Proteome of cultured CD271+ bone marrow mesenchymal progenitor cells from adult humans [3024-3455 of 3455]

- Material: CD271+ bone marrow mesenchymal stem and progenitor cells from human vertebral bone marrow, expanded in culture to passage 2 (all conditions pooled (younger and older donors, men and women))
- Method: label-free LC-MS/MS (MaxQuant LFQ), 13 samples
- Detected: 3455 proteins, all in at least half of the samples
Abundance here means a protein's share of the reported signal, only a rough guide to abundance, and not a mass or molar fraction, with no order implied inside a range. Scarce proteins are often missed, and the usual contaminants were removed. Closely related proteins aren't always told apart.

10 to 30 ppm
gene	name
AACS	Acetoacetyl-CoA synthetase
AAMP	Angio-associated migratory cell protein
ABHD12	Lysophosphatidylserine lipase ABHD12
ACADSB	Short/branched chain specific acyl-CoA dehydrogenase, mitochondrial
ADAM10	Disintegrin and metalloproteinase domain-containing protein 10
AFG2A	ATPase family gene 2 protein homolog A
AKR1D1	Aldo-keto reductase family 1 member D1
ANAPC1	Anaphase-promoting complex subunit 1
ANKH	Mineralization regulator ANKH
ANKLE2	Ankyrin repeat and LEM domain-containing protein 2
ANKRD28	Serine/threonine-protein phosphatase 6 regulatory ankyrin repeat subunit A
AP4B1	AP-4 complex subunit beta-1
APLP2	Amyloid beta precursor like protein 2
APOE	Apolipoprotein E
ARAP1	Arf-GAP with Rho-GAP domain, ANK repeat and PH domain-containing protein 1
ARFGEF1	Brefeldin A-inhibited guanine nucleotide-exchange protein 1
ARMCX1	Armadillo repeat-containing X-linked protein 1
ARMCX2	Armadillo repeat-containing X-linked protein 2
ASAP1	Arf-GAP with SH3 domain, ANK repeat and PH domain-containing protein 1
ATG5	Autophagy protein 5
ATL1	Atlastin-1
ATXN2	Ataxin-2
ATXN3	Ataxin-3
BAG5	BAG family molecular chaperone regulator 5
BCL10	B-cell lymphoma/leukemia 10
BET1	BET1 homolog
BIRC6	Dual E2 ubiquitin-conjugating enzyme/E3 ubiquitin-protein ligase BIRC6
C1GALT1	Glycoprotein-N-acetylgalactosamine 3-beta-galactosyltransferase 1
CAMK1	Calcium/calmodulin-dependent protein kinase type 1
CARD19	Caspase recruitment domain-containing protein 19
CASP7	Caspase-7
CBLB	E3 ubiquitin-protein ligase CBL-B
CBX1	Chromobox protein homolog 1
CC2D1B	Coiled-coil and C2 domain-containing protein 1B
CCDC9	Coiled-coil domain-containing protein 9
CDC73	Parafibromin
CDH13	Cadherin-13
CDK2	Cyclin-dependent kinase 2
CEMIP	Cell migration-inducing and hyaluronan-binding protein
CERS2	Ceramide synthase 2
CFAP36	Cilia- and flagella-associated protein 36
CLASP1	CLIP-associating protein 1
CLPB	Mitochondrial disaggregase
CNN1	Calponin-1
CNOT11	CCR4-NOT transcription complex subunit 11
COG4	Conserved oligomeric Golgi complex subunit 4
COG8	Conserved oligomeric Golgi complex subunit 8
COMMD6	COMM domain-containing protein 6
COX7A2L	Cytochrome c oxidase subunit 7A2-like, mitochondrial
CPSF1	Cleavage and polyadenylation specificity factor subunit 1
CPSF3	Cleavage and polyadenylation specificity factor subunit 3
CRIM1	Cysteine-rich motor neuron 1 protein
CST3	Cystatin-C
CTSK	Cathepsin K
DDX54	ATP-dependent RNA helicase DDX54
DHFR	Dihydrofolate reductase
DHRS1	Dehydrogenase/reductase SDR family member 1
DHX38	Pre-mRNA-splicing factor ATP-dependent RNA helicase PRP16
DIMT1	Dimethyladenosine transferase
DIP2B	Disco-interacting protein 2 homolog B
DLG1	Disks large homolog 1
DPCD	Protein DPCD
DTX3L	E3 ubiquitin-protein ligase DTX3L
DUSP23	Dual specificity protein phosphatase 23
EDEM3	ER degradation-enhancing alpha-mannosidase-like protein 3
EHBP1	EH domain-binding protein 1
ELP3	Elongator complex protein 3
ENSA	Alpha-endosulfine
EOGT	EGF domain-specific O-linked N-acetylglucosamine transferase
EPM2AIP1	EPM2A-interacting protein 1
EPN2	Epsin-2
ERAP2	Endoplasmic reticulum aminopeptidase 2
EXOC3	Exocyst complex component 3
EXOSC10	Exosome complex component 10
EXOSC5	Exosome complex component RRP46
EXOSC9	Exosome complex component RRP45
FAS	Tumor necrosis factor receptor superfamily member 6
FBXO7	F-box only protein 7
FOSL2	Fos-related antigen 2
FRMD8	FERM domain-containing protein 8
FUT11	GDP-fucose protein O-fucosyltransferase 4
GABARAPL2	Gamma-aminobutyric acid receptor-associated protein-like 2
GALNT7	N-acetylgalactosaminyltransferase 7
GAS6	Growth arrest-specific protein 6
GATAD2B	Transcriptional repressor p66-beta
GCLC	Glutamate--cysteine ligase catalytic subunit
GGA1	ADP-ribosylation factor-binding protein GGA1
GIT1	ARF GTPase-activating protein GIT1
GNL2	Nucleolar GTP-binding protein 2
GOLM1	Golgi membrane protein 1
GPKOW	G-patch domain and KOW motifs-containing protein
GPN1	GPN-loop GTPase 1
GPSM1	G-protein-signaling modulator 1
GRIPAP1	GRIP1-associated protein 1
HEATR5A	HEAT repeat-containing protein 5A
HEATR6	HEAT repeat-containing protein 6
HECTD3	E3 ubiquitin-protein ligase HECTD3
HIKESHI	Protein Hikeshi
HMGN1	Non-histone chromosomal protein HMG-14
HNMT	Histamine N-methyltransferase
HOMER3	Homer protein homolog 3
HSPA2	Heat shock-related 70 kDa protein 2
HTT	Huntingtin
IFI30	Gamma-interferon-inducible lysosomal thiol reductase
IQGAP3	Ras GTPase-activating-like protein IQGAP3
IREB2	Iron-responsive element-binding protein 2
ISOC1	Isochorismatase domain-containing protein 1
ISYNA1	Inositol-3-phosphate synthase 1
ITM2B	Integral membrane protein 2B
ITPRIP	Inositol 1,4,5-trisphosphate receptor-interacting protein
KIFAP3	Kinesin-associated protein 3
KRT7	Keratin, type II cytoskeletal 7
LAGE3	EKC/KEOPS complex subunit LAGE3
LARP4	La-related protein 4
LARP4B	La-related protein 4B
LDAH	Lipid droplet-associated hydrolase
LDLR	Low-density lipoprotein receptor
LEPR	Leptin receptor
LIN7C	Protein lin-7 homolog C
LSM14B	Protein LSM14 homolog B
MAD1L1	Mitotic spindle assembly checkpoint protein MAD1
MAD2L1	Mitotic spindle assembly checkpoint protein MAD2A
MAIP1	m-AAA protease-interacting protein 1, mitochondrial
MAK16	Protein MAK16 homolog
MCAM	Cell surface glycoprotein MUC18
MEST	Mesoderm-specific transcript homolog protein
METTL13	eEF1A lysine and N-terminal methyltransferase
MFN2	Mitofusin-2
Mgu	Uroporphyrinogen-III synthase
MID1	E3 ubiquitin-protein ligase Midline-1
MKRN2	E3 ubiquitin-protein ligase makorin-2
MOCS2	Molybdopterin synthase catalytic subunit
MPC2	Mitochondrial pyruvate carrier 2
MPG	DNA-3-methyladenine glycosylase
MRPL14	Large ribosomal subunit protein uL14m
MRPL17	Large ribosomal subunit protein bL17m
MRPL19	Large ribosomal subunit protein bL19m
MRPL45	Large ribosomal subunit protein mL45
MRPL48	Large ribosomal subunit protein mL48
MRPS22	Small ribosomal subunit protein mS22
MRPS34	Small ribosomal subunit protein mS34
MSMO1	Methylsterol monooxygenase 1
MTMR2	Phosphatidylinositol-3,5-bisphosphate 3-phosphatase MTMR2
MTMR6	Phosphatidylinositol-3,5-bisphosphate 3-phosphatase MTMR6
MYD88	Myeloid differentiation primary response protein MyD88
MYO18A	Unconventional myosin-XVIIIa
NAPRT	Nicotinate phosphoribosyltransferase
NCOA5	Nuclear receptor coactivator 5
NDUFB8	NADH dehydrogenase [ubiquinone] 1 beta subcomplex subunit 8, mitochondrial
NELFA	Negative elongation factor A
NFATC4	Nuclear factor of activated T-cells, cytoplasmic 4
NFYC	Nuclear transcription factor Y subunit gamma
NIPSNAP3A	Protein NipSnap homolog 3A
NMNAT1	Nicotinamide/nicotinic acid mononucleotide adenylyltransferase 1
NOL3	Nucleolar protein 3
NOP16	Nucleolar protein 16
NPEPL1	Probable aminopeptidase NPEPL1
NUB1	NEDD8 ultimate buster 1
NUP188	Nucleoporin NUP188
NXF1	Nuclear RNA export factor 1
OCRL	Inositol polyphosphate 5-phosphatase OCRL
OS9	Protein OS-9
OTULIN	Ubiquitin thioesterase otulin
PARN	Poly(A)-specific ribonuclease PARN
PARP9	Protein mono-ADP-ribosyltransferase PARP9
PBXIP1	Pre-B-cell leukemia transcription factor-interacting protein 1
PDE1C	Dual specificity calcium/calmodulin-dependent 3',5'-cyclic nucleotide phosphodiesterase 1C
PDP1	[Pyruvate dehydrogenase [acetyl-transferring]]-phosphatase 1, mitochondrial
PEX14	Peroxisomal membrane protein PEX14
PGM2L1	Glucose 1,6-bisphosphate synthase
PGPEP1	Pyroglutamyl-peptidase 1
PHF6	PHD finger protein 6
PHLDB2	Pleckstrin homology-like domain family B member 2
PIK3R4	Phosphoinositide 3-kinase regulatory subunit 4
PMM1	Phosphomannomutase 1
POLD1	DNA polymerase delta catalytic subunit
POLR2J/POLR2J2/POLR2J3	DNA-directed RNA polymerase II subunit RPB11-a
PPP1R9B	Neurabin-2
PPP4R3A	Serine/threonine-protein phosphatase 4 regulatory subunit 3A
PRCC	Proline-rich protein PRCC
PSMG2	Proteasome assembly chaperone 2
PTK2	Focal adhesion kinase 1
PTPN9	Tyrosine-protein phosphatase non-receptor type 9
PTPRG	Receptor-type tyrosine-protein phosphatase gamma
PUM1	Pumilio homolog 1
QTRT1	Queuine tRNA-ribosyltransferase catalytic subunit 1
RAB12	Ras-related protein Rab-12
RAB9A	Ras-related protein Rab-9A
RABEP2	Rab GTPase-binding effector protein 2
RABGEF1	Rab5 GDP/GTP exchange factor
RCL1	RNA 3'-terminal phosphate cyclase-like protein
REPS1	RalBP1-associated Eps domain-containing protein 1
RGPD3/RGPD4	RanBP2-like and GRIP domain-containing protein 3
RIN1	Ras and Rab interactor 1
RND3	Rho-related GTP-binding protein RhoE
RNF14	E3 ubiquitin-protein ligase RNF14
RPP40	Ribonuclease P protein subunit p40
RRM2	Ribonucleoside-diphosphate reductase subunit M2
RTL8C/RTL8B/RTL8A	Retrotransposon Gag-like protein 8C
RUNX2	Runt-related transcription factor 2
RWDD4	RWD domain-containing protein 4
SAMD9	Sterile alpha motif domain-containing protein 9
SASH1	SAM and SH3 domain-containing protein 1
SCRN3	Secernin-3
SDF2	Stromal cell-derived factor 2
SDHC	Succinate dehydrogenase cytochrome b560 subunit, mitochondrial
SEC14L2	SEC14-like protein 2
SGCD	Delta-sarcoglycan
SGPL1	Sphingosine-1-phosphate lyase 1
SH3GLB2	Endophilin-B2
SHMT1	Serine hydroxymethyltransferase, cytosolic
SIDT2	SID1 transmembrane family member 2
SLC25A4	ADP/ATP translocase 1
SLC2A3/SLC2A14	Solute carrier family 2, facilitated glucose transporter member 3
SLTM	SAFB-like transcription modulator
SMYD5	Protein-lysine N-trimethyltransferase SMYD5
SOAT1	Sterol O-acyltransferase 1
SPC24	Kinetochore protein Spc24
SPCS1	Signal peptidase complex subunit 1
SRGAP2/SRGAP2C	SLIT-ROBO Rho GTPase-activating protein 2
STAMBP	STAM-binding protein
STBD1	Starch-binding domain-containing protein 1
STRIP1	Striatin-interacting protein 1
STX18	Syntaxin-18
STX8	Syntaxin-8
SYNJ2BP	Synaptojanin-2-binding protein
TANK	TRAF family member-associated NF-kappa-B activator
TBC1D17	TBC1 domain family member 17
TBCEL	Tubulin-specific chaperone cofactor E-like protein
TCP11L1	T-complex protein 11-like protein 1
THOC5	THO complex subunit 5
TMCO1	Calcium load-activated calcium channel
TMED3	Transmembrane emp24 domain-containing protein 3
TMEM87B	Transmembrane protein 87B
TMTC3	Protein O-mannosyl-transferase TMTC3
TNFRSF10B	Tumor necrosis factor receptor superfamily member 10B
TNS2	Tensin-2
TOMM5	Mitochondrial import receptor subunit TOM5 homolog
TP53RK	EKC/KEOPS complex subunit TP53RK
TPRG1L	Tumor protein p63-regulated gene 1-like protein
TPRKB	EKC/KEOPS complex subunit TPRKB
TRIR	Telomerase RNA component interacting RNase
TRMT10C	tRNA methyltransferase 10 homolog C
TRMT61A	tRNA (adenine(58)-N(1))-methyltransferase catalytic subunit TRMT61A
TSC22D1	TSC22 domain family protein 1
TSC22D4	TSC22 domain family protein 4
TSEN15	tRNA-splicing endonuclease subunit Sen15
TUBGCP2	Gamma-tubulin complex component 2
TUBGCP3	Gamma-tubulin complex component 3
UBASH3B	Ubiquitin-associated and SH3 domain-containing protein B
UBE2G1	Ubiquitin-conjugating enzyme E2 G1
UBE2G2	Ubiquitin-conjugating enzyme E2 G2
UBE2Q1	Ubiquitin-conjugating enzyme E2 Q1
UBL4A	Ubiquitin-like protein 4A
UBP1	Upstream-binding protein 1
UBR1	E3 ubiquitin-protein ligase UBR1
UBXN7	UBX domain-containing protein 7
UPF2	Regulator of nonsense transcripts 2
USP48	Ubiquitin carboxyl-terminal hydrolase 48
UTP18	U3 small nucleolar RNA-associated protein 18 homolog
UTP3	Something about silencing protein 10
VPS39	Vam6/Vps39-like protein
VPS50	Syndetin
VPS52	Vacuolar protein sorting-associated protein 52 homolog
VPS53	Vacuolar protein sorting-associated protein 53 homolog
VTI1B	Vesicle transport through interaction with t-SNAREs homolog 1B
WASL	Actin nucleation-promoting factor WASL
WDR13	WD repeat-containing protein 13
WDR81	WD repeat-containing protein 81
XRCC1	DNA repair protein XRCC1
YARS2	Tyrosine--tRNA ligase, mitochondrial
YRDC	Threonylcarbamoyl-AMP synthase
ZC3H4	Zinc finger CCCH domain-containing protein 4
ZC3H7B	Zinc finger CCCH domain-containing protein 7B
ZC3HAV1L	Zinc finger CCCH-type antiviral protein 1-like

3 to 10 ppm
gene	protein
AASS	Alpha-aminoadipic semialdehyde synthase, mitochondrial
ABAT	4-aminobutyrate aminotransferase, mitochondrial
ABHD11	sn-1-specific diacylglycerol lipase ABHD11
ADAMTS1	A disintegrin and metalloproteinase with thrombospondin motifs 1
ADAMTS2	A disintegrin and metalloproteinase with thrombospondin motifs 2
AKAP11	A-kinase anchor protein 11
AKT3	RAC-gamma serine/threonine-protein kinase
ALG9	Alpha-1,2-mannosyltransferase ALG9
ALPL	Alkaline phosphatase, tissue-nonspecific isozyme
ANKRD52	Serine/threonine-protein phosphatase 6 regulatory ankyrin repeat subunit C
AP1S2	AP-1 complex subunit sigma-2
AQR	RNA helicase aquarius
ARHGAP31	Rho GTPase-activating protein 31
ARHGAP5	Rho GTPase-activating protein 5
ARMH3	Armadillo-like helical domain-containing protein 3
BCAS3	BCAS3 microtubule associated cell migration factor
BCS1L	Mitochondrial chaperone BCS1
BNIP2	BCL2/adenovirus E1B 19 kDa protein-interacting protein 2
BRAT1	Integrator complex assembly factor BRAT1
C19orf25	UPF0449 protein C19orf25
C3orf38	Uncharacterized protein C3orf38
C8orf82	UPF0598 protein C8orf82
CDC123	Translation initiation factor eIF2 assembly protein
CHAMP1	Chromosome alignment-maintaining phosphoprotein 1
CHST14	Carbohydrate sulfotransferase 14
CIP2A	Protein CIP2A
COL14A1	Collagen alpha-1(XIV) chain
COQ9	Ubiquinone biosynthesis protein COQ9, mitochondrial
CPNE7	Copine-7
CPQ	Carboxypeptidase Q
CRADD	Death domain-containing protein CRADD
CTDP1	RNA polymerase II subunit A C-terminal domain phosphatase
CWF19L1	CWF19-like protein 1
DAGLB	Diacylglycerol lipase-beta
DCUN1D5	DCN1-like protein 5
DDX24	ATP-dependent RNA helicase DDX24
DDX56	Probable ATP-dependent RNA helicase DDX56
DENND10/DENND10P1	DENN domain-containing protein 10
DHPS	Deoxyhypusine synthase
DHX30	ATP-dependent RNA helicase DHX30
DNAJA3	DnaJ homolog subfamily A member 3, mitochondrial
DNTTIP2	Deoxynucleotidyltransferase terminal-interacting protein 2
EFR3A	Protein EFR3 homolog A
EHD3	EH domain-containing protein 3
EPHB2	Ephrin type-B receptor 2
ETFDH	Electron transfer flavoprotein-ubiquinone oxidoreductase, mitochondrial
EXOC8	Exocyst complex component 8
FAM120B	Constitutive coactivator of peroxisome proliferator-activated receptor gamma
FAM136A	Protein FAM136A
FAM234A	Protein FAM234A
FDFT1	Squalene synthase
FNBP1	Formin-binding protein 1
FNDC3A	Fibronectin type-III domain-containing protein 3A
FRG1	Protein FRG1
FZD1	Frizzled-1
GALNT5	Polypeptide N-acetylgalactosaminyltransferase 5
GATAD2A	Transcriptional repressor p66-alpha
GBP2	Guanylate-binding protein 2
GPR89B/GPR89A	Golgi pH regulator B
HDDC2	5'-deoxynucleotidase HDDC2
HEATR3	HEAT repeat-containing protein 3
HPF1	Histone PARylation factor 1
HPS5	BLOC-2 complex member HPS5
HPS6	BLOC-2 complex member HPS6
HS2ST1	Heparan sulfate 2-O-sulfotransferase 1
HTRA1	Serine protease HTRA1
IFIT1	Antiviral innate immune response effector IFIT1
IFIT3	Interferon-induced protein with tetratricopeptide repeats 3
INPPL1	Phosphatidylinositol 3,4,5-trisphosphate 5-phosphatase 2
IRF3	Interferon regulatory factor 3
ITGB3	Integrin beta-3
JCAD	Junctional cadherin 5-associated protein
KATNAL1	Katanin p60 ATPase-containing subunit A-like 1
KIF13B	Kinesin-like protein KIF13B
KLC4	Kinesin light chain 4
LIG1	DNA ligase 1
LIG3	DNA ligase 3
LMAN2L	VIP36-like protein
LYAR	Cell growth-regulating nucleolar protein
MAN1A1	Mannosyl-oligosaccharide 1,2-alpha-mannosidase IA
MFAP1	Microfibrillar-associated protein 1
MIER1	Mesoderm induction early response protein 1
MRPL13	Large ribosomal subunit protein uL13m
MTFR1L	Mitochondrial fission regulator 1-like
MTMR9	Myotubularin-related protein 9
MYH11	Myosin-11
NAB2	NGFI-A-binding protein 2
NAGA	Alpha-N-acetylgalactosaminidase
NAT1	Arylamine N-acetyltransferase 1
NELFB	Negative elongation factor B
NELFCD	Negative elongation factor C/D
NFIX	Nuclear factor 1 X-type
NOC3L	Nucleolar complex protein 3 homolog
NOTCH3	Neurogenic locus notch homolog protein 3
NTM	Neurotrimin
OGFOD1	Prolyl 3-hydroxylase OGFOD1
OTUD6B	Deubiquitinase OTUD6B
PACSIN3	Protein kinase C and casein kinase substrate in neurons protein 3
PARP14	Protein mono-ADP-ribosyltransferase PARP14
PCCB	Propionyl-CoA carboxylase beta chain, mitochondrial
PLCB4	1-phosphatidylinositol 4,5-bisphosphate phosphodiesterase beta-4
PNPT1	Polyribonucleotide nucleotidyltransferase 1, mitochondrial
POGZ	Pogo transposable element with ZNF domain
POP1	Ribonucleases P/MRP protein subunit POP1
PPP1R12C	Protein phosphatase 1 regulatory subunit 12C
PPP1R21	Protein phosphatase 1 regulatory subunit 21
PPP2R1B	Serine/threonine-protein phosphatase 2A 65 kDa regulatory subunit A beta isoform
PPWD1	Peptidylprolyl isomerase domain and WD repeat-containing protein 1
PRKAB2	5'-AMP-activated protein kinase subunit beta-2
PRPF38B	Pre-mRNA-splicing factor 38B
RASAL2	Ras GTPase-activating protein nGAP
RBM26	RNA-binding protein 26
RBM28	RNA-binding protein 28
RING1	E3 ubiquitin-protein ligase RING1
RIPK2	Receptor-interacting serine/threonine-protein kinase 2
RNF40	E3 ubiquitin-protein ligase BRE1B
RPF2	Ribosome production factor 2 homolog
SAAL1	Protein SAAL1
SAMD4B	Protein Smaug homolog 2
SLC12A2	Solute carrier family 12 member 2
SLC27A1	Long-chain fatty acid transport protein 1
SMARCD2	SWI/SNF-related matrix-associated actin-dependent regulator of chromatin subfamily D member 2
SMG1	Serine/threonine-protein kinase SMG1
SNX29	Sorting nexin-29
STAG2	Cohesin subunit SA-2
SVIL	Supervillin
SYNPO2	Synaptopodin-2
TACC1	Transforming acidic coiled-coil-containing protein 1
TBC1D22A	TBC1 domain family member 22A
TBC1D4	TBC1 domain family member 4
TBC1D8B	TBC1 domain family member 8B
TELO2	Telomere length regulation protein TEL2 homolog
TERF2IP	Telomeric repeat-binding factor 2-interacting protein 1
TGFBRAP1	Transforming growth factor-beta receptor-associated protein 1
THOC1	THO complex subunit 1
TMEM11	Transmembrane protein 11, mitochondrial
TMF1	TATA element modulatory factor
TRAPPC1	Trafficking protein particle complex subunit 1
TRIAP1	TP53-regulated inhibitor of apoptosis 1
TRIM22	E3 ubiquitin-protein ligase TRIM22
TTC27	Tetratricopeptide repeat protein 27
TTC9C	Tetratricopeptide repeat protein 9C
TTI1	TELO2-interacting protein 1 homolog
UBAC1	Ubiquitin-associated domain-containing protein 1
UBR5	E3 ubiquitin-protein ligase UBR5
UGGT2	UDP-glucose:glycoprotein glucosyltransferase 2
UNC5B	Netrin receptor UNC5B
UTP15	U3 small nucleolar RNA-associated protein 15 homolog
VANGL1	Vang-like protein 1
VIRMA	Protein virilizer homolog
VPS41	Vacuolar protein sorting-associated protein 41 homolog
VRK1	Serine/threonine-protein kinase VRK1
WDR3	WD repeat-containing protein 3
WDR75	WD repeat-containing protein 75
WIPF1	WAS/WASL-interacting protein family member 1
XPO6	Exportin-6

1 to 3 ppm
gene_name	name
ITGA1	Integrin alpha-1